# Mus musculus DnaJ heat shock protein family (Hsp40) member C13 (Dnajc13) [D4AFX7]

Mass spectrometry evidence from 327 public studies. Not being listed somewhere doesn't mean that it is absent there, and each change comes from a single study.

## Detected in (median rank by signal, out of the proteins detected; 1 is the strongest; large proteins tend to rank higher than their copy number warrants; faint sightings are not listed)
- tendon: no. 79 of 2300 (1 study)
- dorsal root ganglion macrophages: no. 89 of 1900 (1 study)
- B16 cells: no. 170 of 5600 (1 study)
- cortical astrocytes: no. 200 of 6500 (1 study)
- ML-1 cells: no. 230 of 7000 (1 study)
- N9 microglia: no. 290 of 6300 (1 study)
- MH22a cells: no. 350 of 6300 (1 study)
- liver endothelial cells: no. 310 of 4100 (1 study)
- liver sinusoidal endothelial cells: no. 420 of 6500 (1 study)
- LLC cells: no. 410 of 5500 (1 study)
- preosteoclasts: no. 420 of 5600 (1 study)
- NSC-34 cells: no. 460 of 6300 (1 study)
- lung fibroblasts: no. 580 of 7100 (1 study)
- lymph node T cells: no. 590 of 7000 (1 study)
- bone marrow neutrophils: no. 500 of 3800 (2 studies, 350 to 640)
- spleen B cells: no. 660 of 5900 (2 studies, 590 to 740)
- B cells: no. 680 of 6000 (3 studies, 130 to 880)
- fibroblasts: no. 710 of 6400 (2 studies, 270 to 1200)
- activated B cells: no. 790 of 7800 (2 studies, 550 to 1000)
- spermatogonia: no. 630 of 4600 (1 study)
- iKras PDAC cells: no. 690 of 5100 (1 study)
- glomeruli: no. 960 of 9700 (1 study)
- Th17 cells: no. 780 of 6000 (1 study)
- full-grown oocytes: no. 680 of 4200 (1 study)
- lung neutrophils: no. 700 of 4000 (2 studies, 360 to 1000)
- mini-oocytes: no. 880 of 6000 (1 study)
- bone marrow-derived macrophages: no. 790 of 4800 (6 studies, 160 to 1700)
- podocytes: no. 850 of 5500 (2 studies, 680 to 1000)
- cancer-associated fibroblasts: no. 850 of 5500 (1 study)
- sperm: no. 780 of 4600 (2 studies, 550 to 1000)
- forebrain: no. 1000 of 7600 (1 study)
- Th2 cells: no. 980 of 7200 (2 studies, 830 to 1100)
- KP-1 cells: no. 700 of 3600 (1 study)
- intestinal epithelial cells: no. 1000 of 7300 (1 study)
- gastruloids: no. 860 of 5000 (1 study)
- skin fibroblasts: no. 900 of 5400 (1 study)
- blood progenitor cells: no. 1100 of 8300 (1 study)
- AML cells: no. 930 of 5600 (1 study)
- oocytes: no. 490 of 1500 (3 studies, 290 to 2000)
- reticulocytes: no. 570 of 2000 (1 study)
- lens fiber cells: no. 630 of 2300 (1 study)
- spinal cord neural stem cells: no. 960 of 5400 (1 study)
- CGR8 cells: no. 1000 of 6000 (1 study)
- thalamus: no. 1300 of 8800 (1 study)
- LM3 cells: no. 1100 of 5800 (1 study)
- kidney tubules: no. 1100 of 6100 (2 studies, 990 to 1200)
- bEnd.3 cells: no. 1100 of 5600 (1 study)
- Purkinje cells: no. 730 of 2600 (1 study)
- small intestine epithelium: no. 1000 of 4900 (1 study)
- embryo: no. 1100 of 5700 (1 study)
- anterior presomitic mesoderm: no. 1300 of 7500 (1 study)
- somites: no. 1300 of 7500 (1 study)
- kidney: no. 1000 of 5000 (12 studies, middle half 630 to 1500)
- distal colon: no. 1200 of 6000 (1 study)
- embryonic fibroblasts: no. 1200 of 6400 (12 studies, middle half 890 to 1700)
- primary neurons: no. 1400 of 9200 (1 study)
- lineage-negative bone marrow cells: no. 950 of 4000 (1 study)
- gonadal white adipose tissue: no. 510 of 1000 (1 study)
- peritoneal exudate cells: no. 1100 of 4700 (1 study)
- kidney medullary cells: no. 1000 of 4200 (1 study)
- glomerular endothelial cells: no. 1000 of 4000 (1 study)
- embryonic stem cells: no. 1100 of 4900 (14 studies, middle half 900 to 1500)
- proximal colon: no. 1200 of 5900 (1 study)
- head: no. 1200 of 5800 (1 study)
- posterior presomitic mesoderm: no. 1400 of 7400 (1 study)
- cytotoxic T cells: no. 1300 of 6600 (5 studies, 1300 to 1600)
- bone marrow monocytes: no. 1000 of 4100 (1 study)
- spinal cord stem cell cultures: no. 1100 of 4900 (1 study)
- testis: no. 1300 of 5900 (5 studies, 270 to 4000)
- mesangial cells: no. 980 of 3500 (1 study)
- KPK cells: no. 1000 of 3700 (1 study)
- cortical cultures (Mus musculus with Human alphaherpesvirus 1): no. 1100 of 4100 (1 study)
- peritoneal mast cells: no. 1100 of 4700 (1 study)
- ileum: no. 1000 of 3800 (2 studies, 980 to 1100)
- cortical cultures: no. 1100 of 4200 (1 study)
- peritoneal macrophages: no. 1400 of 6800 (1 study)
- osteoclasts: no. 1000 of 3400 (1 study)
- pluripotent stem cells: no. 1500 of 7000 (1 study)
- Hoxb8-derived macrophages: no. 1300 of 5100 (2 studies)
- CD8+ T cells: no. 1500 of 6600 (8 studies, middle half 1100 to 2700)
- CD4+ T cells: no. 1600 of 7100 (7 studies, 500 to 2900)
- hepatocellular carcinoma tumor: no. 640 of 1100 (1 study)
- neural stem cells: no. 760 of 1500 (1 study)
- Ba/F3 cells: no. 1500 of 5300 (2 studies, 1400 to 1600)
- cultured microglia: no. 1700 of 7000 (1 study)
- thymus: no. 1800 of 8000 (1 study)
- spleen: no. 1700 of 7000 (6 studies, 500 to 2900)
- gonadal white adipocytes: no. 1800 of 7600 (1 study)
- neocortex: no. 1500 of 5100 (1 study)
- reprogrammed hepatocytes: no. 1300 of 3800 (1 study)
- hepatocytes: no. 1800 of 7100 (2 studies, 700 to 2900)
- T cells: no. 1500 of 5100 (2 studies, 780 to 2300)
- naive CD8+ T cells: no. 1500 of 4700 (2 studies, 1100 to 1900)
- cultured hippocampal neurons: no. 1500 of 4400 (1 study)
- mIMCD-3 cells: no. 1500 of 4700 (1 study)
- bone marrow inflammatory monocytes: no. 1800 of 6700 (1 study)
- oocytes and preimplantation embryos: no. 1200 of 2600 (1 study)
- bone marrow: no. 1500 of 4400 (4 studies, 1300 to 2600)
- Hoxb8-derived neutrophils: no. 1400 of 3900 (1 study)
- splenic red pulp macrophages: no. 1800 of 6400 (1 study)
- morula: no. 1300 of 3300 (1 study)
- BV-2 cells: no. 1500 of 4300 (4 studies, 860 to 2100)
- cortical neurons: no. 1800 of 6000 (5 studies, 1100 to 2800)
- Pfa1 cells: no. 1500 of 4100 (1 study)
- intestine: no. 2100 of 7600 (3 studies, 1800 to 3400)
- C2C12 cells: no. 1800 of 6100 (2 studies, 1700 to 2000)
- hepatoma cells: no. 2200 of 8600 (1 study)
- retina: no. 1600 of 4500 (3 studies, 1000 to 2600)
- cecal submucosal edema: no. 1100 of 2100 (1 study)
- primary myoblasts: no. 1800 of 5000 (2 studies, 1700 to 1800)
- striatum: no. 1800 of 5100 (5 studies, 310 to 2800)
- liver: no. 1900 of 5700 (31 studies, middle half 1200 to 2600)
- prefrontal cortex: no. 1900 of 5600 (4 studies, 870 to 3200)
- brain: no. 2000 of 5900 (22 studies, middle half 1500 to 2900)
- pancreatic cancer cells: no. 2200 of 7100 (1 study)
- blood myeloid cells: no. 2000 of 6000 (1 study)
- IMG microglial cells: no. 2400 of 7700 (2 studies, 2200 to 2500)
- kidney glomerulus: no. 2500 of 8800 (1 study)
- MIN6 cells: no. 2100 of 5600 (2 studies, 1400 to 2700)
- pancreatic islets: no. 2100 of 5900 (3 studies, 1100 to 2900)
- AML12 cells: no. 1700 of 3900 (2 studies, 1100 to 2300)
- 3T3-L1 adipocytes: no. 1500 of 3000 (1 study)
- pulmonary artery smooth muscle cells: no. 1300 of 2200 (1 study)
- hippocampal neurons: no. 2400 of 7300 (2 studies)
- cortico-hippocampal neurons: no. 1800 of 4000 (1 study)
- mixed forebrain culture: no. 1600 of 3300 (1 study)
- hippocampus: no. 2400 of 6500 (13 studies, middle half 1500 to 3200)
- synovial fluid: no. 1300 of 2000 (1 study)
- skin: no. 2200 of 5400 (2 studies, 1700 to 2700)
- cerebral microvessels: no. 1400 of 2300 (1 study)
- back skin dermis: no. 1300 of 1900 (1 study)
- calvaria: no. 2000 of 4600 (1 study)
- colon: no. 2000 of 4100 (4 studies, 1500 to 3000)
- lung: no. 2400 of 6300 (11 studies, middle half 1700 to 2600)
- forearm bone: no. 2500 of 6400 (1 study)
- glomerulus: no. 2300 of 5300 (2 studies, 850 to 3700)
- stomach: no. 2700 of 7700 (3 studies, 320 to 2900)
- marginal zone B cells: no. 2200 of 4900 (1 study)
- splenic marginal zone B cells: no. 2200 of 4900 (1 study)
- brain endothelial cells: no. 2200 of 4900 (4 studies, 1400 to 2600)
- femur: no. 2500 of 6200 (1 study)
- small intestine: no. 2300 of 5200 (1 study)
- pelvis: no. 2500 of 6100 (1 study)
- subcutaneous white adipose tissue: no. 2500 of 6100 (1 study)
- pancreas: no. 2400 of 5300 (2 studies, 840 to 3900)
- thoracic aorta: no. 2900 of 7900 (1 study)
- retinal progenitor cells: no. 2300 of 4700 (1 study)
- intestinal crypts: no. 2100 of 4100 (1 study)
- blood basophils: no. 2000 of 3700 (1 study)
- large intestine: no. 2900 of 7300 (1 study)
- left atrium: no. 2500 of 5500 (1 study)
- cardiomyocytes: no. 2500 of 5500 (1 study)
- naive CD4+ T cells: no. 1900 of 3100 (1 study)
- adipose tissue: no. 2800 of 6500 (1 study)
- pre-B cells: no. 1900 of 3100 (1 study)
- pancreatic epithelial cells: no. 2600 of 5400 (1 study)
- heart: no. 2400 of 4600 (10 studies, middle half 2200 to 2800)
- back skin: no. 2100 of 3600 (1 study)
- immortalized bone marrow-derived macrophages: no. 2000 of 3200 (2 studies, 1900 to 2200)
- right atrium: no. 2700 of 5500 (1 study)
- gonadal adipose tissue: no. 2900 of 6400 (1 study)
- cerebellum: no. 3100 of 6700 (2 studies, 1900 to 4200)
- cerebral cortex: no. 2700 of 5000 (5 studies, 740 to 4100)
- microglia: no. 2900 of 5800 (4 studies, 980 to 3000)
- hematopoietic progenitor cells: no. 3100 of 6600 (1 study)
- mast cells: no. 3200 of 6600 (1 study)
- right ventricle: no. 2800 of 5100 (1 study)
- alveolar type 2 cells: no. 2400 of 3700 (1 study)
- forepaw: no. 2400 of 3500 (1 study)
- left ventricle: no. 2900 of 4900 (1 study)
- dentate gyrus: no. 2800 of 4700 (1 study)
- hypothalamus: no. 3400 of 6200 (4 studies, 2700 to 3700)
- preMegE bone marrow progenitors: no. 2800 of 4200 (1 study)
- Hoxb8 progenitor cells: no. 3100 of 4800 (1 study)
- midbrain: no. 3300 of 5100 (1 study)
- astrocytes: no. 3500 of 5500 (1 study)
- cortex: no. 3500 of 5400 (2 studies, 2500 to 4500)
- nucleus accumbens: no. 3600 of 5400 (1 study)

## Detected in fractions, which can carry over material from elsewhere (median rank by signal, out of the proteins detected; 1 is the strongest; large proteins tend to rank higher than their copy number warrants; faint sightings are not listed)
- kidney, integral membranes: no. 43 of 1700 (1 study)
- COPI vesicles: no. 48 of 560 (1 study)
- kidney, extracted fraction: no. 98 of 2300 (1 study)
- primary myoblasts, cytoplasm: no. 130 of 3800 (1 study)
- spleen, integral membranes: no. 170 of 2200 (1 study)
- intestine, integral membranes: no. 230 of 1900 (1 study)
- brain endothelial cells, extracellular vesicles: no. 510 of 4900 (1 study)
- cerebral cortex, synaptoneurosomes: no. 740 of 8600 (1 study)
- pancreas, soluble fraction: no. 560 of 4000 (1 study)
- MC3T3-E1 cells, matrix vesicles: no. 360 of 1600 (1 study)
- testis, 80S ribosomes: no. 330 of 1300 (1 study)
- embryonic fibroblasts, membranes: no. 630 of 3700 (1 study)
- J774 macrophages, light membranes: no. 630 of 3100 (1 study)
- intestinal organoids, mitochondria: no. 590 of 2700 (1 study)
- adipocytes, extracellular vesicles: no. 480 of 1800 (1 study)
- pluripotent stem cells, chromatin: no. 910 of 5600 (1 study)
- MH-S cells, extracellular vesicles: no. 850 of 4300 (1 study)
- embryonic stem cells, nucleus: no. 910 of 4200 (1 study)
- stem cells, chromatin: no. 980 of 4600 (1 study)
- mesothelial cells, membranes: no. 1200 of 6000 (1 study)
- E0771 LM2 cells, plasma membrane: no. 980 of 3300 (1 study)
- brain and spinal cord, myelin: no. 1200 of 4400 (1 study)
- bone marrow neutrophils, neutrophil extracellular traps: no. 1400 of 4600 (1 study)
- C2C12 cells, cytoplasm: no. 1800 of 6900 (1 study)
- kidney, nuclear extract: no. 1800 of 7200 (1 study)
- small intestinal epithelial cells, membranes: no. 1800 of 6400 (1 study)
- striatum, synaptosomes: no. 2300 of 7800 (1 study)

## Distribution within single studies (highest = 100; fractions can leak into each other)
- kidney 100, liver 46, brain 40
- cultured microglia 100, BV-2 cells 71, microglia 32
- kidney 100, liver 47, brain 41
- bone marrow 100, kidney 80, spleen 78, lung 50, down to heart 18

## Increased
- high-fat diet vs normal chow diet — aorta arch of adult male Ldlr-/- mice — 1.5× (n=5)
- LPS (24 h) vs untreated, wild type — bone marrow-derived macrophages from mice — 4.5× (n=3)
- LPS (48 h) vs untreated, wild type — bone marrow-derived macrophages from mice — 4.7× (n=3)
- day 4 neutrophils vs day 0 progenitors, control cells — neutrophils differentiated from mouse Hoxb8 cells for 4 days vs mouse Hoxb8 cell-derived progenitors, before differentiation — 3.9× (n=3)
- bleomycin vs saline, in Vcan heterozygous mice — lung tissue of mice — 2.3× (n=3)
- E17 vs E15.5 — polysome fraction from neocortex of CD-1 mice — 4.5× (n=3)
- postnatal day 5 vs day 2 — oocytes isolated from mouse ovaries — 1.6× (n=6)
- postnatal day 15 vs day 10 — oocytes isolated from mouse ovaries — 1.5× (n=6)

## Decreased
- activated vs naive — primary B cells from mouse lymph nodes — 1.8× (n=3)
- unilateral ureteral obstruction vs sham operation — kidney of adult mice — 2.1× (n=5)
- day 21 vs day 7 of osteogenic differentiation — matrix vesicles isolated from extracellular matrix of MC3T3-E1 mouse osteoblast cultures — 1.4× (n=3)

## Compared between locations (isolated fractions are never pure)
- brain capillary fraction vs whole brain lysate — Mus musculus — 2.3× higher (n=4)
- isolated brain endothelial cells vs full brain tissue — Mus musculus — 1.9× higher (n=4)
- cerebellum vs frontal cortex — Mus musculus — 1.6× lower (n=8)
- kidney vs brain — Mus musculus — 2.5× higher (n=2)
- kidney vs brain — Mus musculus — 2.4× higher (n=2)
- kidney vs liver, ZT4 — Mus musculus nuclear extract — 2.3× higher (n=3)
- kidney vs liver, ZT7 — Mus musculus nuclear extract — 2.3× higher (n=3)
- kidney vs liver, ZT10 — Mus musculus nuclear extract — 3.7× higher (n=3)
- left atrium vs left ventricle — heart tissue of mice — 1.7× higher (n=3)
- pDC vs cDC1 — Mus musculus — 2.2× higher (n=4)
- pDC vs cDC2 — Mus musculus — 1.7× higher (n=4)